== Aedes aegypti 5572148 (Lipocalin/cytosolic fatty-acid binding domain-containing protein) ==

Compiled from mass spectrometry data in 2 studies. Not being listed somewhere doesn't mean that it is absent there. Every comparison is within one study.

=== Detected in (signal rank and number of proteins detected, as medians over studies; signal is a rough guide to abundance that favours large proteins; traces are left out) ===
* larva; no. 230 of 860 (1 study)
* embryo (Aedes aegypti with Wolbachia pipientis); no. 630 of 1000 (1 study)

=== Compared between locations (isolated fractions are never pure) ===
* Aedes aegypti; early embryo vs testis: 7x higher (n=3)